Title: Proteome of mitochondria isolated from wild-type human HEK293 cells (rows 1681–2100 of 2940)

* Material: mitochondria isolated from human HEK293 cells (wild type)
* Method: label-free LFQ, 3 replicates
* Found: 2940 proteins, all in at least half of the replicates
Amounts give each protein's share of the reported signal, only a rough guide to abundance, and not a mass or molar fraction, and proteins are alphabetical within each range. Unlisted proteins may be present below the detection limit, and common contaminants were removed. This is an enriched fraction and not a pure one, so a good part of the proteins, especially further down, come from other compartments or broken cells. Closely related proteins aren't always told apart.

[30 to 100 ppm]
gene	description	annotated in
ACP2	Lysosomal acid phosphatase	lysosome
ACTL6A	Actin-like protein 6A	nucleus
AFG1L	AFG1-like ATPase	mitochondrion
ALG5	Dolichyl-phosphate beta-glucosyltransferase	endoplasmic reticulum
ANKLE2	Ankyrin repeat and LEM domain-containing protein 2	endoplasmic reticulum
ANP32B	Acidic leucine-rich nuclear phosphoprotein 32 family member B	nucleus and cytoplasm
ASPH	Aspartyl/asparaginyl beta-hydroxylase	endoplasmic reticulum and sarcoplasmic reticulum membrane
ATP6AP1	V-type proton ATPase subunit S1	endoplasmic reticulum and cytoplasmic vesicle
DEGS1	Sphingolipid delta(4)-desaturase DES1	mitochondrion and endoplasmic reticulum
EIF3M	Eukaryotic translation initiation factor 3 subunit M	cytoplasm
FKBP11	Peptidyl-prolyl cis-trans isomerase FKBP11	membrane
GOT1	Aspartate aminotransferase, cytoplasmic	cytoplasm
LARP4	La-related protein 4	cytoplasm and stress granule
LIAS	Lipoyl synthase, mitochondrial	mitochondrion
MCEE	Methylmalonyl-CoA epimerase, mitochondrial	mitochondrion
MGARP	Protein MGARP	mitochondrion
MOSPD2	Motile sperm domain-containing protein 2	endoplasmic reticulum
MYBBP1A	Myb-binding protein 1A	cytoplasm and nucleus
NENF	Neudesin	secreted and extracellular space
NIF3L1	NIF3-like protein 1	cytoplasm and nucleus
PIGS	GPI-anchor transamidase component PIGS	endoplasmic reticulum
PLOD3	Multifunctional procollagen lysine hydroxylase and glycosyltransferase LH3	rough endoplasmic reticulum and endoplasmic reticulum
POFUT1	GDP-fucose protein O-fucosyltransferase 1	endoplasmic reticulum
POGLUT3	Protein O-glucosyltransferase 3	endoplasmic reticulum
PSMB1	Proteasome subunit beta type-1	cytoplasm and nucleus
RTRAF	RNA transcription, translation and transport factor protein	nucleus and cytoplasm
SEC23B	Protein transport protein Sec23B	cytoplasmic vesicle and copii-coated vesicle membrane
SF3A1	Splicing factor 3A subunit 1	nucleus
SMC2	Structural maintenance of chromosomes protein 2	nucleus and cytoplasm
SMPD4	Sphingomyelin phosphodiesterase 4	endoplasmic reticulum and Golgi
SRSF1	Serine/arginine-rich splicing factor 1	cytoplasm and nucleus
TMCO1	Calcium load-activated calcium channel	endoplasmic reticulum and Golgi
TMEM30A	Cell cycle control protein 50A	membrane and cell membrane
VRK1	Serine/threonine-protein kinase VRK1	nucleus and cytoplasm
ZYX	Zyxin	cytoplasm and cytoskeleton

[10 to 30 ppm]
symbol	protein	annotated in
ABCC1	Multidrug resistance-associated protein 1	cell membrane and basolateral cell membrane
ABCE1	ATP-binding cassette sub-family E member 1	cytoplasm and mitochondrion
ABHD12	Lysophosphatidylserine lipase ABHD12	endoplasmic reticulum
ABHD16A	Phosphatidylserine lipase ABHD16A	membrane
ABI1	Abl interactor 1	cytoplasm and nucleus
ACAD11	Acyl-CoA dehydrogenase family member 11	peroxisome and mitochondrion
ACAD8	Isobutyryl-CoA dehydrogenase, mitochondrial	mitochondrion
ACOX1	Peroxisomal acyl-coenzyme A oxidase 1	peroxisome
ADAM9	Disintegrin and metalloproteinase domain-containing protein 9	cell membrane and secreted
ADD1	Alpha-adducin	cytoplasm and cytoskeleton
ADD3	Gamma-adducin	cytoplasm and cytoskeleton
ADIPOR1	Adiponectin receptor protein 1	cell membrane
AGA	N(4)-(beta-N-acetylglucosaminyl)-L-asparaginase	lysosome
AGFG1	Arf-GAP domain and FG repeat-containing protein 1	nucleus and cytoplasmic vesicle
AHCYL1	S-adenosylhomocysteine hydrolase-like protein 1	endoplasmic reticulum and cytoplasm
AHSA1	Activator of 90 kDa heat shock protein ATPase homolog 1	cytoplasm and cytosol
AKR1B1	Aldo-keto reductase family 1 member B1	cytoplasm
ALG1	Chitobiosyldiphosphodolichol beta-mannosyltransferase	endoplasmic reticulum
ALKBH7	Alpha-ketoglutarate-dependent dioxygenase alkB homolog 7, mitochondrial	mitochondrion
AP3D1	AP-3 complex subunit delta-1	cytoplasm and Golgi
ARFGAP1	ADP-ribosylation factor GTPase-activating protein 1	cytoplasm and Golgi
ARFIP1	Arfaptin-1	Golgi
ARHGEF2	Rho guanine nucleotide exchange factor 2	cytoplasm and cytoskeleton
ARL2	ADP-ribosylation factor-like protein 2	mitochondrion and cytoplasm
ARPC1B	Actin-related protein 2/3 complex subunit 1B	cytoplasm and cytoskeleton
ARPC2	Actin-related protein 2/3 complex subunit 2	cytoplasm and cytoskeleton
ARPC3	Actin-related protein 2/3 complex subunit 3	cytoplasm and cytoskeleton
ARPC5	Actin-related protein 2/3 complex subunit 5	cytoplasm and cytoskeleton
ARSA	Arylsulfatase A	endoplasmic reticulum and lysosome
ARSB	Arylsulfatase B	lysosome and cell surface
ATP2B4	Plasma membrane calcium-transporting ATPase 4	cell membrane and cell projection
ATP6V1C1	V-type proton ATPase subunit C 1	cytoplasmic vesicle and secretory vesicle
ATP6V1F	V-type proton ATPase subunit F	cytoplasmic vesicle and secretory vesicle
ATP6V1G1	V-type proton ATPase subunit G 1	apical cell membrane
ATXN10	Ataxin-10	cytoplasm and perinuclear region
ATXN2L	Ataxin-2-like protein	membrane and cytoplasm
AUP1	Lipid droplet-regulating VLDL assembly factor AUP1	endoplasmic reticulum and lipid droplet
B4GAT1	Beta-1,4-glucuronyltransferase 1	Golgi
BAZ1A	Bromodomain adjacent to zinc finger domain protein 1A	nucleus
BAZ1B	Tyrosine-protein kinase BAZ1B	nucleus
BCL2L2/PABPN1	Bcl-2-like protein 2	mitochondrion
BCLAF1	Bcl-2-associated transcription factor 1	cytoplasm and nucleus
BET1	BET1 homolog	endoplasmic reticulum and Golgi
BLMH	Bleomycin hydrolase	cytoplasm and cytoplasmic granule
BLVRB	Flavin reductase (NADPH)	cytoplasm
BOLA1	BolA-like protein 1	mitochondrion
BORCS6	BLOC-1-related complex subunit 6	lysosome
BUB3	Mitotic checkpoint protein BUB3	nucleus and chromosome
C15orf61	Uncharacterized protein C15orf61	secreted
CAMK2D	Calcium/calmodulin-dependent protein kinase type II subunit delta	cell membrane and sarcolemma
CAPRIN1	Caprin-1	cytoplasm and cytoplasmic ribonucleoprotein granule
CAVIN1	Caveolae-associated protein 1	membrane and caveola
CBS	Cystathionine beta-synthase	cytoplasm and nucleus
CBX3	Chromobox protein homolog 3	nucleus
CBX5	Chromobox protein homolog 5	nucleus and chromosome
CD44	CD44 antigen	cell membrane and cell projection
CD55	Complement decay-accelerating factor	cell membrane and secreted
CD99	CD99 antigen	membrane
CDC37	Hsp90 co-chaperone Cdc37	cytoplasm
CDC5L	Cell division cycle 5-like protein	nucleus and cytoplasm
CDCA3	Cell division cycle-associated protein 3	cytoplasm and cytosol
CDKAL1	Threonylcarbamoyladenosine tRNA methylthiotransferase	endoplasmic reticulum
CDKN2A	Cyclin-dependent kinase inhibitor 2A	cytoplasm and nucleus
CDS2	Phosphatidate cytidylyltransferase 2	endoplasmic reticulum
CENPV	Centromere protein V	chromosome and centromere
CEPT1	Choline/ethanolaminephosphotransferase 1	endoplasmic reticulum and nucleus
CERS2	Ceramide synthase 2	endoplasmic reticulum
CGN	Cingulin	cell junction and tight junction
CHCHD7	Coiled-coil-helix-coiled-coil-helix domain-containing protein 7	mitochondrion
CHID1	Chitinase domain-containing protein 1	secreted and lysosome
CHMP4B	Charged multivesicular body protein 4b	cytoplasm and cytosol
CIT	Citron Rho-interacting kinase	cytoplasm
CKAP5	Cytoskeleton-associated protein 5	cytoplasm and cytoskeleton
CLCN7	H(+)/Cl(-) exchange transporter 7	lysosome
CLGN	Calmegin	endoplasmic reticulum
CLINT1	Clathrin interactor 1	cytoplasm and perinuclear region
CLN5	Bis(monoacylglycero)phosphate synthase CLN5	lysosome and membrane
CLNS1A	Methylosome subunit pICln	cytoplasm and cytosol
CMPK1	UMP-CMP kinase	nucleus and cytoplasm
COPA	Coatomer subunit alpha	cytoplasm and Golgi
COPS2	COP9 signalosome complex subunit 2	cytoplasm and nucleus
COX18	Cytochrome c oxidase assembly protein COX18, mitochondrial	mitochondrion
CPS1	Carbamoyl-phosphate synthase [ammonia], mitochondrial	mitochondrion and nucleus
CTTNBP2NL	CTTNBP2 N-terminal-like protein	cell projection and lamellipodium
CYFIP1	Cytoplasmic FMR1-interacting protein 1	cytoplasm and perinuclear region
DAG1	Dystroglycan 1	secreted and extracellular space
DCAKD	Dephospho-CoA kinase domain-containing protein	
DCTN1	Dynactin subunit 1	cytoplasm and cytoskeleton
DCTPP1	dCTP pyrophosphatase 1	mitochondrion and nucleus
DDX19A/DDX19B	ATP-dependent RNA helicase DDX19A	cytoplasm and nucleus
DHRS7	Dehydrogenase/reductase SDR family member 7	endoplasmic reticulum
DHX15	ATP-dependent RNA helicase DHX15	nucleus and nucleolus
DIAPH1	Protein diaphanous homolog 1	cell membrane and cell projection
DLG3	Disks large homolog 3	
DNAJB12	DnaJ homolog subfamily B member 12	endoplasmic reticulum and nucleus
DNAJC3	DnaJ homolog subfamily C member 3	endoplasmic reticulum
DNAJC7	DnaJ homolog subfamily C member 7	cytoplasm and nucleus
DOCK7	Dedicator of cytokinesis protein 7	cell projection and axon
DPYSL5	Dihydropyrimidinase-related protein 5	cytoplasm
DSC2	Desmocollin-2	cell membrane and cell junction
DSTN	Destrin	
DTNA	Dystrobrevin alpha	cytoplasm and synapse
DYNC1LI2	Cytoplasmic dynein 1 light intermediate chain 2	cytoplasm and cytoskeleton
EDF1	Endothelial differentiation-related factor 1	cytoplasm and nucleus
EFNB1	Ephrin-B1	cell membrane and membrane raft
EIF3E	Eukaryotic translation initiation factor 3 subunit E	cytoplasm and nucleus
EIF4A3	Eukaryotic initiation factor 4A-III	nucleus and cytoplasm
EIF4E	Eukaryotic translation initiation factor 4E	cytoplasm and p-body
ELOB	Elongin-B	nucleus
ELOVL5	Very long chain fatty acid elongase 5	endoplasmic reticulum and cell projection
EMC10	ER membrane protein complex subunit 10	endoplasmic reticulum and secreted
EMC3	ER membrane protein complex subunit 3	endoplasmic reticulum
EMC8	ER membrane protein complex subunit 8	endoplasmic reticulum
ENSA	Alpha-endosulfine	cytoplasm
ENTR1	Endosome-associated-trafficking regulator 1	cytoplasm and early endosome
EPDR1	Mammalian ependymin-related protein 1	lysosome and secreted
EPHA7	Ephrin type-A receptor 7	cell membrane
ERH	Enhancer of rudimentary homolog	nucleus
ERMP1	Endoplasmic reticulum metallopeptidase 1	endoplasmic reticulum
ETF1	Eukaryotic peptide chain release factor subunit 1	cytoplasm
EWSR1	RNA-binding protein EWS	nucleus and cytoplasm
F11R	Junctional adhesion molecule A	cell junction and tight junction
FAM210B	Protein FAM210B, mitochondrial	mitochondrion
FAR1	Fatty acyl-CoA reductase 1	peroxisome
FARSB	Phenylalanine--tRNA ligase beta subunit	cytoplasm
FERMT2	Fermitin family homolog 2	cytoplasm and cell cortex
FPGS	Folylpolyglutamate synthase, mitochondrial	mitochondrion and cytoplasm
FTH1	Ferritin heavy chain	cytoplasm and lysosome
FUCA1	Tissue alpha-L-fucosidase	lysosome
FUNDC2	FUN14 domain-containing protein 2	mitochondrion and nucleus
G6PD	Glucose-6-phosphate 1-dehydrogenase	cytoplasm and cytosol
GALNT7	N-acetylgalactosaminyltransferase 7	Golgi
GDI1	Rab GDP dissociation inhibitor alpha	cytoplasm and Golgi
GDPD1	Lysophospholipase D GDPD1	cytoplasm and membrane
GFPT1	Glutamine--fructose-6-phosphate aminotransferase [isomerizing] 1	
GJA1	Gap junction alpha-1 protein	cell membrane and cell junction
GLMP	Glycosylated lysosomal membrane protein	lysosome
GNA13	Guanine nucleotide-binding protein subunit alpha-13	cell membrane and melanosome
GNB4	Guanine nucleotide-binding protein subunit beta-4	
GRB2	Growth factor receptor-bound protein 2	nucleus and cytoplasm
GSTZ1	Maleylacetoacetate isomerase	cytoplasm
GTPBP8	GTP-binding protein 8	
H1-10	Histone H1.10	nucleus and chromosome
HCFC1	Host cell factor 1	cytoplasm and nucleus
HDDC2	5'-deoxynucleotidase HDDC2	
HGS	Hepatocyte growth factor-regulated tyrosine kinase substrate	cytoplasm and early endosome membrane
HIGD1A	HIG1 domain family member 1A, mitochondrial	mitochondrion
HIP1	Huntingtin-interacting protein 1	cytoplasm and nucleus
HMGCS1	Hydroxymethylglutaryl-CoA synthase, cytoplasmic	cytoplasm
HTD2	Hydroxyacyl-thioester dehydratase type 2, mitochondrial	mitochondrion
IGF2R	Cation-independent mannose-6-phosphate receptor	Golgi and endosome membrane
IPO7	Importin-7	cytoplasm and nucleus
ITGA2	Integrin alpha-2	membrane
JPT1	Jupiter microtubule associated homolog 1	nucleus and cytoplasm
KCTD12	BTB/POZ domain-containing protein KCTD12	presynaptic cell membrane and postsynaptic cell membrane
KIAA1191	Putative monooxygenase p33MONOX	cytoplasm
KIF11	Kinesin-like protein KIF11	cytoplasm and cytoskeleton
KIF4A	Chromosome-associated kinesin KIF4A	nucleus and cytoplasm
KLC2	Kinesin light chain 2	cytoplasm and cytoskeleton
KPNA6	Importin subunit alpha-7	
LAMTOR2	Ragulator complex protein LAMTOR2	late endosome membrane and lysosome
LEMD2	LEM domain-containing protein 2	nucleus and cytoplasm
LPCAT2	Lysophosphatidylcholine acyltransferase 2	endoplasmic reticulum and Golgi
LRRC47	Leucine-rich repeat-containing protein 47	
LSM14A	Protein LSM14 homolog A	cytoplasm and p-body
LYN	Tyrosine-protein kinase Lyn	cell membrane and nucleus
LYRM1	LYR motif-containing protein 1	nucleus
MACROH2A2	Core histone macro-H2A.2	nucleus and chromosome
MAGT1	Dolichyl-diphosphooligosaccharide--protein glycosyltransferase subunit MAGT1	cell membrane and endoplasmic reticulum
MAP4	Microtubule-associated protein 4	cytoplasm and cytoskeleton
MAT2A	S-adenosylmethionine synthase isoform type-2	
MCM4	DNA replication licensing factor MCM4	nucleus and chromosome
MCM5	DNA replication licensing factor MCM5	nucleus and chromosome
MCM6	DNA replication licensing factor MCM6	nucleus and chromosome
MCM7	DNA replication licensing factor MCM7	nucleus and chromosome
MCTS1	Malignant T-cell-amplified sequence 1	cytoplasm
METAP1D	Methionine aminopeptidase 1D, mitochondrial	mitochondrion
METAP2	Methionine aminopeptidase 2	cytoplasm
METTL8	tRNA N(3)-cytidine methyltransferase METTL8, mitochondrial	mitochondrion
MIA2	Melanoma inhibitory activity protein 2	endoplasmic reticulum
MINPP1	Multiple inositol polyphosphate phosphatase 1	endoplasmic reticulum and secreted
MLLT11	Protein AF1q	nucleus and cytoplasm
MPI	Mannose-6-phosphate isomerase	cytoplasm
MPP1	55 kDa erythrocyte membrane protein	cell membrane and cell projection
MPZL1	Myelin protein zero-like protein 1	membrane
MSH6	DNA mismatch repair protein Msh6	nucleus and chromosome
MSRA	Mitochondrial peptide methionine sulfoxide reductase	mitochondrion and cytoplasm
MT-CYB	Cytochrome b	mitochondrion
MT-ND4	NADH-ubiquinone oxidoreductase chain 4	mitochondrion
MTERF1	Transcription termination factor 1, mitochondrial	mitochondrion
MTFR2	Mitochondrial fission regulator 2	mitochondrion
MTG2	Mitochondrial ribosome-associated GTPase 2	mitochondrion
MTRES1	Mitochondrial transcription rescue factor 1	mitochondrion
MTRFR	Mitochondrial translation release factor in rescue	mitochondrion
MXRA7	Matrix-remodeling-associated protein 7	membrane
MYDGF	Myeloid-derived growth factor	secreted and endoplasmic reticulum
NAA15	N-alpha-acetyltransferase 15, NatA auxiliary subunit	cytoplasm and nucleus
NAPA	Alpha-soluble NSF attachment protein	cell membrane
NAPG	Gamma-soluble NSF attachment protein	membrane and Golgi
NASP	Nuclear autoantigenic sperm protein	cytoplasm and nucleus
NCAPD2	Condensin complex subunit 1	nucleus and cytoplasm
NCKAP1	Nck-associated protein 1	cell membrane and cell projection
NECAP2	Adaptin ear-binding coat-associated protein 2	cytoplasmic vesicle and clathrin-coated vesicle membrane
NHERF1	Na(+)/H(+) exchange regulatory cofactor NHE-RF1	cytoplasm and apical cell membrane
NME6	Nucleoside diphosphate kinase 6	
NOCT	Nocturnin	cytoplasm and nucleus
NOP58	Nucleolar protein 58	nucleus and nucleolus
NOTCH2	Neurogenic locus notch homolog protein 2	cell membrane and nucleus
NRP1	Neuropilin-1	secreted and mitochondrion
NSUN3	tRNA (cytosine(34)-C(5))-methyltransferase, mitochondrial	mitochondrion
NUCB2	Nucleobindin-2	Golgi and membrane
NUDT5	ADP-sugar pyrophosphatase	nucleus
NUP107	Nuclear pore complex protein Nup107	nucleus and nuclear pore complex
NUP133	Nuclear pore complex protein Nup133	nucleus and nuclear pore complex
NUP188	Nucleoporin NUP188	nucleus and nuclear pore complex
NUP54	Nucleoporin p54	nucleus and nuclear pore complex
NUP58	Nucleoporin p58/p45	nucleus and nuclear pore complex
NUP85	Nuclear pore complex protein Nup85	nucleus and nuclear pore complex
NUP88	Nuclear pore complex protein Nup88	nucleus and nuclear pore complex
NUTF2	Nuclear transport factor 2	cytoplasm and cytosol
OLA1	Obg-like ATPase 1	cytoplasm and nucleus
OTUB1	Ubiquitin thioesterase OTUB1	cytoplasm
P3H4	Endoplasmic reticulum protein SC65	endoplasmic reticulum
P4HA2	Prolyl 4-hydroxylase subunit alpha-2	endoplasmic reticulum
PAFAH1B2	Platelet-activating factor acetylhydrolase IB subunit alpha2	cytoplasm
PAK4	Serine/threonine-protein kinase PAK 4	cytoplasm
PAWR	PRKC apoptosis WT1 regulator protein	cytoplasm and nucleus
PCBD2	Pterin-4-alpha-carbinolamine dehydratase 2	
PDS5A	Sister chromatid cohesion protein PDS5 homolog A	nucleus
PEX14	Peroxisomal membrane protein PEX14	peroxisome
PFDN1	Prefoldin subunit 1	
PFDN2	Prefoldin subunit 2	nucleus and cytoplasm
PFDN5	Prefoldin subunit 5	nucleus and cytoplasm
PHIP	PH-interacting protein	nucleus
PIP5K1A	Phosphatidylinositol 4-phosphate 5-kinase type-1 alpha	cell membrane and cytoplasm
PITPNB	Phosphatidylinositol transfer protein beta isoform	Golgi and endoplasmic reticulum
PLD6	Mitochondrial cardiolipin hydrolase	mitochondrion and Golgi
PLOD2	Procollagen-lysine,2-oxoglutarate 5-dioxygenase 2	rough endoplasmic reticulum membrane
PNKD	Probable thioesterase PNKD	cell membrane and mitochondrion
PNPLA8	Calcium-independent phospholipase A2-gamma	endoplasmic reticulum and mitochondrion
PODXL	Podocalyxin	apical cell membrane and cell projection
POGLUT2	Protein O-glucosyltransferase 2	endoplasmic reticulum
PPP1CA	Serine/threonine-protein phosphatase PP1-alpha catalytic subunit	cytoplasm and nucleus
PPP1R9A	Neurabin-1	cytoplasm and cytoskeleton
PPT2	Lysosomal thioesterase PPT2	lysosome
PPTC7	Protein phosphatase PTC7 homolog	mitochondrion
PSMA1	Proteasome subunit alpha type-1	cytoplasm and nucleus
PSMA6	Proteasome subunit alpha type-6	cytoplasm and nucleus
PSMB5	Proteasome subunit beta type-5	cytoplasm and nucleus
PSMB7	Proteasome subunit beta type-7	cytoplasm and nucleus
PSMC2	26S proteasome regulatory subunit 7	cytoplasm
PSMC3	26S proteasome regulatory subunit 6A	cytoplasm and nucleus
PSMC4	26S proteasome regulatory subunit 6B	cytoplasm and nucleus
PSMD11	26S proteasome non-ATPase regulatory subunit 11	nucleus and cytoplasm
PSMD2	26S proteasome non-ATPase regulatory subunit 2	
PSMD3	26S proteasome non-ATPase regulatory subunit 3	
PSMD9	26S proteasome non-ATPase regulatory subunit 9	
PSPC1	Paraspeckle component 1	nucleus and nucleolus
PTCD2	Pentatricopeptide repeat-containing protein 2, mitochondrial	mitochondrion
PTPN11	Tyrosine-protein phosphatase non-receptor type 11	cytoplasm and nucleus
PTTG1IP	Pituitary tumor-transforming gene 1 protein-interacting protein	membrane and cytoplasm
PVR	Poliovirus receptor	cell membrane and secreted
QDPR	Dihydropteridine reductase	
QSOX2	Sulfhydryl oxidase 2	membrane and secreted
RAB12	Ras-related protein Rab-12	recycling endosome membrane and lysosome
RAB13	Ras-related protein Rab-13	cell membrane and cytoplasmic vesicle membrane
RAB23	Ras-related protein Rab-23	cell membrane and cytoplasm
RAB34	Ras-related protein Rab-34	cytoplasm and Golgi
RAB4A	Ras-related protein Rab-4A	membrane and cytoplasm
RAB5A	Ras-related protein Rab-5A	cell membrane and early endosome membrane
RAB5B	Ras-related protein Rab-5B	cell membrane and early endosome membrane
RBM14	RNA-binding protein 14	nucleus and nucleolus
RBM3	RNA-binding protein 3	nucleus and cytoplasm
RBM39	RNA-binding protein 39	nucleus
RBM4/RBM4B	RNA-binding protein 4	nucleus and nucleolus
RECQL	ATP-dependent DNA helicase Q1	nucleus
RER1	Protein RER1	Golgi
RFTN1	Raftlin	cell membrane and cytoplasm
RNF13	E3 ubiquitin-protein ligase RNF13	endoplasmic reticulum and late endosome membrane
RNH1	Ribonuclease inhibitor	cytoplasm and nucleus
RNPS1	RNA-binding protein with serine-rich domain 1	nucleus and cytoplasm
ROCK2	Rho-associated protein kinase 2	cytoplasm and cell membrane
RP2	Protein XRP2	cell membrane and cell projection
RPA2	Replication protein A 32 kDa subunit	nucleus and pml body
RPL36AL/RPL36A	Ribosomal protein eL42-like	cytoplasm
RPS23	Small ribosomal subunit protein uS12	cytoplasm and cytosol
RSAD1	Radical S-adenosyl methionine domain-containing protein 1, mitochondrial	mitochondrion
SCFD1	Sec1 family domain-containing protein 1	cytoplasm and endoplasmic reticulum
SDE2	Splicing regulator SDE2	nucleus and cytoplasm
SEC24C	Protein transport protein Sec24C	cytoplasmic vesicle and copii-coated vesicle membrane
SF3A3	Splicing factor 3A subunit 3	nucleus
SGPL1	Sphingosine-1-phosphate lyase 1	endoplasmic reticulum
SIAE	Sialate O-acetylesterase	lysosome and cytoplasm
SIRT3	NAD-dependent protein deacetylase sirtuin-3, mitochondrial	mitochondrion
SLC1A3	Excitatory amino acid transporter 1	cell membrane
SLC25A25	Mitochondrial adenyl nucleotide antiporter SLC25A25	mitochondrion
SLC25A29	Mitochondrial basic amino acids transporter	mitochondrion
SLC25A40	Mitochondrial glutathione transporter SLC25A40	mitochondrion
SLC25A46	Mitochondrial outer membrane protein SLC25A46	mitochondrion
SLC27A2	Long-chain fatty acid transport protein 2	endoplasmic reticulum and peroxisome
SLC27A4	Long-chain fatty acid transport protein 4	endoplasmic reticulum
SLC29A1	Equilibrative nucleoside transporter 1	basolateral cell membrane and apical cell membrane
SLC30A1	Proton-coupled zinc antiporter SLC30A1	cell membrane and basolateral cell membrane
SLC4A7	Sodium bicarbonate cotransporter 3	basolateral cell membrane and apical cell membrane
SLIT2	Slit homolog 2 protein	secreted
SLK	STE20-like serine/threonine-protein kinase	cytoplasm
SMARCC2	SWI/SNF complex subunit SMARCC2	nucleus
SMCHD1	Structural maintenance of chromosomes flexible hinge domain-containing protein 1	chromosome
SNRNP70	U1 small nuclear ribonucleoprotein 70 kDa	nucleus and nucleoplasm
SNRPA1	U2 small nuclear ribonucleoprotein A'	nucleus
SNRPD2	Small nuclear ribonucleoprotein Sm D2	cytoplasm and cytosol
SNRPD3	Small nuclear ribonucleoprotein Sm D3	cytoplasm and cytosol
SNU13	NHP2-like protein 1	nucleus and nucleolus
SNX2	Sorting nexin-2	early endosome membrane and cell projection
SNX3	Sorting nexin-3	early endosome and cytoplasmic vesicle
SOAT1	Sterol O-acyltransferase 1	endoplasmic reticulum
SORD	Sorbitol dehydrogenase	mitochondrion and cell projection
SPINT2	Kunitz-type protease inhibitor 2	cell membrane and cytoplasm
SPTLC1	Serine palmitoyltransferase 1	endoplasmic reticulum
SPTLC2	Serine palmitoyltransferase 2	endoplasmic reticulum
SRM	Spermidine synthase	
SRP9	Signal recognition particle 9 kDa protein	cytoplasm
SSB	Lupus La protein	nucleus
SSRP1	FACT complex subunit SSRP1	nucleus and nucleolus
STARD7	StAR-related lipid transfer protein 7, mitochondrial	mitochondrion
STAU1	Double-stranded RNA-binding protein Staufen homolog 1	cytoplasm and rough endoplasmic reticulum
STIM1	Stromal interaction molecule 1	cell membrane and endoplasmic reticulum
STK11IP	Serine/threonine-protein kinase 11-interacting protein	cytoplasm
STK24	Serine/threonine-protein kinase 24	cytoplasm and nucleus
SUGT1	Protein SGT1 homolog	cytoplasm and nucleus
SYAP1	Synapse-associated protein 1	cytoplasm and perinuclear region
SYPL1	Synaptophysin-like protein 1	cytoplasmic vesicle membrane and melanosome
TARDBP	TAR DNA-binding protein 43	nucleus and cytoplasm
TBC1D10B	TBC1 domain family member 10B	cytoplasm and cell membrane
TBL2	Transducin beta-like protein 2	
TCERG1	Transcription elongation regulator 1	nucleus
TCOF1	Treacle protein	nucleus and nucleolus
TES	Testin	cytoplasm and cell junction
TEX264	Testis-expressed protein 264	endoplasmic reticulum and cytoplasmic vesicle
TFG	Protein TFG	endoplasmic reticulum
THEM6	Protein THEM6	secreted
THG1L	Probable tRNA(His) guanylyltransferase	cytoplasm and mitochondrion
TICAM2/TMED7	TIR domain-containing adapter molecule 2	cytoplasm and Golgi
TMA7	Translation machinery-associated protein 7	
TMED4	Transmembrane emp24 domain-containing protein 4	endoplasmic reticulum
TMED5	Transmembrane emp24 domain-containing protein 5	endoplasmic reticulum and Golgi
TMEM106B	Transmembrane protein 106B	late endosome membrane and lysosome
TMEM126B	Complex I assembly factor TMEM126B, mitochondrial	mitochondrion
TMEM192	Transmembrane protein 192	lysosome and late endosome
TMEM209	Transmembrane protein 209	membrane and nucleus
TMEM214	Transmembrane protein 214	endoplasmic reticulum
TMEM223	Transmembrane protein 223	mitochondrion
TMEM9	Proton-transporting V-type ATPase complex assembly regulator TMEM9	lysosome and late endosome membrane
TMEM97	Sigma intracellular receptor 2	rough endoplasmic reticulum membrane and nucleus
TMT1A	Thiol S-methyltransferase TMT1A	lipid droplet and endoplasmic reticulum
TMX2	Thioredoxin-related transmembrane protein 2	endoplasmic reticulum and mitochondrion
TNIK	TRAF2 and NCK-interacting protein kinase	nucleus and cytoplasm
TNPO1	Transportin-1	cytoplasm and nucleus
TOMM34	Mitochondrial import receptor subunit TOM34	cytoplasm and mitochondrion
TOMM40L	Mitochondrial import receptor subunit TOM40B	mitochondrion
TOP2B	DNA topoisomerase 2-beta	nucleus and nucleolus
TOP3A	DNA topoisomerase 3-alpha	mitochondrion
TPP2	Tripeptidyl-peptidase 2	cytoplasm and nucleus
TPR	Nucleoprotein TPR	nucleus and nuclear pore complex
TRIM25	E3 ubiquitin/ISG15 ligase TRIM25	cytoplasm and stress granule
TRIP6	Thyroid receptor-interacting protein 6	cytoplasm and cytoskeleton
TRMT112	Multifunctional methyltransferase subunit TRM112-like protein	nucleus and nucleoplasm
TSTD1	Thiosulfate:glutathione sulfurtransferase	cytoplasm and perinuclear region
TTLL12	Tubulin--tyrosine ligase-like protein 12	cytoplasm and midbody
TXLNA	Alpha-taxilin	
TXNDC15	Thioredoxin domain-containing protein 15	cell projection and cilium membrane
UBE2D2/UBE2D3/UBE2D4/…	Ubiquitin-conjugating enzyme E2 D2	
UBE2M	NEDD8-conjugating enzyme Ubc12	
UBE2V2/UBE2V1	Ubiquitin-conjugating enzyme E2 variant 2	
UBXN4	UBX domain-containing protein 4	endoplasmic reticulum and nucleus
UMPS	Uridine 5'-monophosphate synthase	
USP14	Ubiquitin carboxyl-terminal hydrolase 14	cytoplasm and cell membrane
VAMP7	Vesicle-associated membrane protein 7	cytoplasmic vesicle and secretory vesicle membrane
VBP1	Prefoldin subunit 3	cytoplasm and nucleus
VMA21	Vacuolar ATPase assembly integral membrane protein VMA21	endoplasmic reticulum and cytoplasmic vesicle
VMP1	Vacuole membrane protein 1	endoplasmic reticulum and cell membrane
VPS26A	Vacuolar protein sorting-associated protein 26A	cytoplasm and endosome membrane
WDR6	tRNA (34-2'-O)-methyltransferase regulator WDR6	cytoplasm
ZNF326	DBIRD complex subunit ZNF326	nucleus
ZNF397/ZNF658B/ZKSCAN7/…	Zinc finger protein 397	nucleus and cytoplasm